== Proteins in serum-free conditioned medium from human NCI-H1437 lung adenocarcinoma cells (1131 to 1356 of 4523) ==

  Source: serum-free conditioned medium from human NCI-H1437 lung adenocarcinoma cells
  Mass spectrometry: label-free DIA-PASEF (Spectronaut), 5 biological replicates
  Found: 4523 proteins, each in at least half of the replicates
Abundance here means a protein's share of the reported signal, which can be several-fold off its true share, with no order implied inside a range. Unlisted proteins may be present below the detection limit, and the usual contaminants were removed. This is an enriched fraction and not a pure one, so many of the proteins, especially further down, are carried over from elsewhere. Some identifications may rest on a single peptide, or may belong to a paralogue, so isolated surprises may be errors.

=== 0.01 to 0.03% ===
ACOT13 [Q9NPJ3]: known location: cytoplasm and cytosol; ACOT7 [O00154]: known location: cytoplasm and cytosol; ACP6 [Q9NPH0]: known location: mitochondrion; ACTL6A [O96019]: known location: nucleus; ACYP1 [P07311]; ADM [P35318]: known location: secreted; AIMP2 [Q13155]: known location: cytoplasm and cytosol; ANXA11 [P50995]: known location: cytoplasm and melanosome; AP1G1 [O43747]: known location: Golgi and cytoplasmic vesicle; ARRDC1 [Q8N5I2]: known location: cell membrane; ARSA [P15289]: known location: endoplasmic reticulum and lysosome; ASNS [P08243]; ATIC [P31939]: known location: cytoplasm and cytosol; B3GNT2 [Q9NY97]: known location: Golgi; B3GNT7 [Q8NFL0]: known location: Golgi; B4GALT4 [O60513]: known location: Golgi and secreted; BPNT1 [O95861]; BTF3 [P20290]: known location: cytoplasm and nucleus; BZW2 [Q9Y6E2]: known location: cytoplasm; C1QTNF3 [Q9BXJ4]: known location: secreted; CAPNS1 [P04632]: known location: cytoplasm and cell membrane; CCN2 [P29279]: known location: secreted and extracellular space; CD276 [Q5ZPR3]: known location: membrane.
CD59 [P13987]: known location: cell membrane and secreted; CHMP1B [Q7LBR1]: known location: cytoplasm and cytosol; CMPK1 [P30085]: known location: nucleus and cytoplasm; COA6 [Q5JTJ3]: known location: mitochondrion; COL3A1 [P02461]: known location: secreted and extracellular space; COPB1 [P53618]: known location: cytoplasm and Golgi; COX17 [Q14061]: known location: mitochondrion and cytoplasm; COX6B1 [P14854]: known location: mitochondrion; CPM [P14384]: known location: cell membrane; CPVL [Q9H3G5]; CRELD1 [Q96HD1]: known location: membrane; CRIM1 [Q9NZV1]: known location: secreted and cell membrane; CTH [P32929]: known location: cytoplasm; CTSF [Q9UBX1]: known location: lysosome; DECR1 [Q16698]: known location: mitochondrion; DNAJC9 [Q8WXX5]: known location: nucleus and cytoplasm; DR1 [Q01658]: known location: nucleus; ECHDC3 [Q96DC8]: known location: mitochondrion; EFNA5 [P52803]: known location: cell membrane and membrane; EIF3C [Q99613]: known location: cytoplasm; EIF4G2 [P78344]; ELAVL1 [Q15717]: known location: cytoplasm and nucleus; EML2 [O95834]: known location: cytoplasm and cytoskeleton.
ENOPH1 [Q9UHY7]: known location: cytoplasm and nucleus; FABP6 [P51161]: known location: cytoplasm and membrane; FTL [P02792]: known location: cytoplasmic vesicle and autophagosome; G3BP1 [Q13283]: known location: cytoplasm and cytosol; GALNT3 [Q14435]: known location: Golgi; GART [P22102]; GCNT2 [Q8N0V5]: known location: Golgi; GFPT2 [O94808]; GLCE [O94923]: known location: Golgi; GNAI2 [P04899]: known location: cytoplasm and cytoskeleton; GRPEL1 [Q9HAV7]: known location: mitochondrion; GSTM1 [P09488]: known location: cytoplasm; GSTZ1 [O43708]: known location: cytoplasm; HADH [Q16836]: known location: mitochondrion; HGS [O14964]: known location: cytoplasm and early endosome membrane; HNRNPAB [Q99729]: known location: nucleus and cytoplasm; HNRNPH1 [P31943]: known location: nucleus and nucleoplasm; HSD17B11 [Q8NBQ5]: known location: endoplasmic reticulum and lipid droplet; HSP90AB2P [Q58FF8]: known location: cytoplasm; IDH2 [P48735]: known location: mitochondrion; IGFBP3 [P17936]: known location: secreted and nucleus; IGFBP7 [Q16270]: known location: secreted; ILF2 [Q12905]: known location: nucleus and nucleolus.
IMPDH2 [P12268]: known location: cytoplasm and nucleus; IRS1 [P35568]: known location: cytoplasm and nucleus; JUP [P14923]: known location: cell junction and adherens junction; KIAA0319L [Q8IZA0]: known location: cytoplasmic granule membrane and Golgi; LMAN2 [Q12907]: known location: endoplasmic reticulum and Golgi; LSM6 [P62312]: known location: cytoplasm and nucleus; LYPLAL1 [Q5VWZ2]: known location: cytoplasm and cytosol; MAL2 [Q969L2]: known location: cell membrane and apical cell membrane; MEMO1 [Q9Y316]; MICA [Q29983]: known location: cell membrane and cytoplasm; MRRF [Q96E11]: known location: mitochondrion; MUC1 [P15941]: known location: apical cell membrane and secreted; MUC16 [Q8WXI7]: known location: cell membrane and secreted; MYCBP [Q99417]: known location: cytoplasm and nucleus; NAGA [P17050]: known location: lysosome; NAP1L4 [Q99733]: known location: nucleus and cytoplasm; NAPRT [Q6XQN6]: known location: cytoplasm and cytosol; NCSTN [Q92542]: known location: membrane and cytoplasmic vesicle membrane; NEU1 [Q99519]: known location: lysosome and cell membrane; NME2P1 [O60361]; NT5E [P21589]: known location: cell membrane; NUDT21 [O43809]: known location: nucleus and cytoplasm; NUDT4B [A0A024RBG1]: known location: cytoplasm.
PAIP1 [Q9H074]: known location: cytoplasm; PDLIM5 [Q96HC4]: known location: postsynaptic density and presynapse; PDXK [O00764]: known location: cytoplasm and cytosol; PIK3IP1 [Q96FE7]: known location: cell membrane; PIN1 [Q13526]: known location: nucleus and cytoplasm; PIR [O00625]: known location: nucleus and cytoplasm; PLIN3 [O60664]: known location: lipid droplet and endosome membrane; POTEF [A5A3E0]: known location: cytoplasm and cell cortex; PPA2 [Q9H2U2]: known location: mitochondrion; PSMA2 [P25787]: known location: cytoplasm and nucleus; PSMB8 [P28062]: known location: cytoplasm and nucleus; PSMC2 [P35998]: known location: cytoplasm; PSMD1 [Q99460]; PSMG2 [Q969U7]: known location: nucleus; PYM1 [Q9BRP8]: known location: cytoplasm and nucleus; RAB2A [P61019]: known location: endoplasmic reticulum and melanosome; RAB6A [P20340]: known location: Golgi and cytoplasmic vesicle; RBBP7 [Q16576]: known location: nucleus; RPL19 [P84098]: known location: cytoplasm; RPL28 [P46779]: known location: cytoplasm; RRM1 [P23921]: known location: cytoplasm; SAFB2 [Q14151]: known location: cytoplasm and nucleus; SARNP [P82979]: known location: nucleus.
SEC31A [O94979]: known location: cytoplasm and cytoplasmic vesicle; SEPTIN11 [Q9NVA2]: known location: cytoplasm and cytoskeleton; SF3B4 [Q15427]: known location: nucleus; SLC12A2 [P55011]: known location: basolateral cell membrane; SLC25A5 [P05141]: known location: mitochondrion and membrane; SNU13 [P55769]: known location: nucleus and nucleolus; SPINT2 [O43291]: known location: cell membrane and cytoplasm; SRC [P12931]: known location: cell membrane and mitochondrion; SRSF7 [Q16629]: known location: nucleus and cytoplasm; SUMF2 [Q8NBJ7]: known location: endoplasmic reticulum; TBCB [Q99426]: known location: cytoplasm and cytoskeleton; TBL1X [O60907]: known location: nucleus; THOP1 [P52888]: known location: cytoplasm; TLN1 [Q9Y490]: known location: cell projection and ruffle membrane; TSNAX [Q99598]: known location: cytoplasm and perinuclear region; TSPAN14 [Q8NG11]: known location: cell membrane; TSTD1 [Q8NFU3]: known location: cytoplasm and perinuclear region; TTLL12 [Q14166]: known location: cytoplasm and midbody; TUBA4A [P68366]: known location: cytoplasm and cytoskeleton; TWSG1 [Q9GZX9]: known location: secreted; TXNDC12 [O95881]: known location: endoplasmic reticulum; TYMP [P19971]; UFD1 [Q92890]: known location: nucleus and cytoplasm.
VBP1 [P61758]: known location: cytoplasm and nucleus; VEGFC [P49767]: known location: secreted; WARS1 [P23381]: known location: cytoplasm; YBX3 [P16989]: known location: cytoplasm and nucleus; ZG16 [O60844]: known location: secreted and extracellular space; ZG16B [Q96DA0]: known location: secreted and cytoplasm.

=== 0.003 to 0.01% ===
ACOT1 [Q86TX2]: known location: cytoplasm and cytosol; AIFM1 [O95831]: known location: mitochondrion and cytoplasm; ARF5 [P84085]: known location: Golgi and cytoplasm; ARL8A/ARL8B [Q96BM9]: known location: late endosome membrane and lysosome; ASPH [Q12797]: known location: endoplasmic reticulum and sarcoplasmic reticulum membrane; ATF6B [Q99941]: known location: endoplasmic reticulum and nucleus; ATXN10 [Q9UBB4]: known location: cytoplasm and perinuclear region; BAZ1A [Q9NRL2]: known location: nucleus; BLOC1S5 [Q8TDH9]; BMP2 [P12643]: known location: secreted; C1RL [Q9NZP8]: known location: secreted; CAPG [P40121]: known location: nucleus and cytoplasm; CCDC6 [Q16204]: known location: cytoplasm and cytoskeleton; CCS [O14618]: known location: cytoplasm; CFAP20 [Q9Y6A4]: known location: nucleus and cytoplasm; CIAO1 [O76071]: known location: cytoplasm; CLDN3 [O15551]: known location: cell junction and tight junction; CLNS1A [P54105]: known location: cytoplasm and cytosol; CNTN1 [Q12860]: known location: cell membrane; CTSS [P25774]: known location: lysosome and secreted; CXCL2 [P19875]: known location: secreted; DCPS [Q96C86]: known location: cytoplasm and nucleus; DLST [P36957]: known location: mitochondrion and nucleus; EIF3I [Q13347]: known location: cytoplasm; EIF3K [Q9UBQ5]: known location: nucleus and cytoplasm; EIF5B [O60841]: known location: cytoplasm; ENDOD1 [O94919]: known location: secreted; EPRS1 [P07814]: known location: cytoplasm and cytosol.
ERVMER34-1 [Q9H9K5]: known location: cell membrane and secreted; FARSA [Q9Y285]: known location: cytoplasm; FLYWCH2 [Q96CP2]; FXR2 [P51116]: known location: cytoplasm and cytoplasmic ribonucleoprotein granule; GABARAPL2 [P60520]: known location: cytoplasmic vesicle and autophagosome; GALNT4 [Q8N4A0]: known location: Golgi; GBP1 [P32455]: known location: cytoplasmic vesicle membrane and Golgi; GMFB [P60983]; GNPNAT1 [Q96EK6]: known location: Golgi and endosome membrane; GORASP2 [Q9H8Y8]: known location: Golgi and endoplasmic reticulum; GYG1 [P46976]: known location: cytoplasm and nucleus; HMGN3 [Q15651]: known location: nucleus; IDE [P14735]: known location: cytoplasm and cytosol; ITGAV [P06756]: known location: cell membrane and cell junction; KIAA0319 [Q5VV43]: known location: cell membrane and early endosome membrane; LAMB3 [Q13751]: known location: secreted and extracellular space; LSM12 [Q3MHD2]: known location: cytoplasm; MAP2 [P11137]: known location: cytoplasm and cytoskeleton; MICB [Q29980]: known location: cell membrane; MPST [P25325]: known location: cytoplasm and mitochondrion; MRPL46 [Q9H2W6]: known location: mitochondrion; MVD [P53602]: known location: cytoplasm; NMRAL1 [Q9HBL8]: known location: cytoplasm and perinuclear region; NT5C2 [P49902]: known location: cytoplasm and cytosol; PAPSS1 [O43252]; PDCD5 [O14737]; PDP1 [Q9P0J1]: known location: mitochondrion; PLAT [P00750]: known location: secreted and extracellular space.
PPME1 [Q9Y570]; PPP2R2A [P63151]; PPP3CC [P48454]: known location: mitochondrion; PPP5C [P53041]: known location: nucleus and cytoplasm; PRMT3 [O60678]: known location: cytoplasm and cytosol; PSMF1 [Q92530]: known location: cytoplasm and endoplasmic reticulum; PTPA [Q15257]: known location: cytoplasm and nucleus; PUDP [Q08623]; QNG1 [Q5T6V5]; QSOX2 [Q6ZRP7]: known location: membrane and secreted; RAB10 [P61026]: known location: cytoplasmic vesicle membrane and Golgi; RNASE1 [P07998]: known location: secreted; RNASE4 [P34096]: known location: secreted; RPL9 [P32969]: known location: cytoplasm; SBDS [Q9Y3A5]: known location: cytoplasm and nucleus; SEC24C [P53992]: known location: cytoplasmic vesicle and copii-coated vesicle membrane; SEMA4C [Q9C0C4]: known location: postsynaptic density membrane and cytoplasmic vesicle; SF3A2 [Q15428]: known location: nucleus; SH3BGRL [O75368]: known location: cytoplasm and cytosol; STARD10 [Q9Y365]: known location: cell projection and cilium; SUMO1 [P63165]: known location: nucleus and cytoplasm; SUSD5 [O60279]: known location: membrane; TMOD3 [Q9NYL9]: known location: cytoplasm and cytoskeleton; TNFSF13 [O75888]: known location: secreted; TUBB2A [Q13885]: known location: cytoplasm and cytoskeleton; UBE2R2 [Q712K3].